**Solanum lycopersicum LOC101257034 – Proteasome subunit alpha type**

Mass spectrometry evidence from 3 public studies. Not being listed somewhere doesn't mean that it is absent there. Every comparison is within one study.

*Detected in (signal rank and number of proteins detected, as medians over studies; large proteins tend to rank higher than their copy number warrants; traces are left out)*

• stamen — rank 340 of 2100 (1 study)
• leaf — rank 1200 of 2100 (1 study)

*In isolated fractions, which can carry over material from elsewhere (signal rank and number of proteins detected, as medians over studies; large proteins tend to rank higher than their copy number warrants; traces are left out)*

• phloem exudate — rank 420 of 1900 (1 study)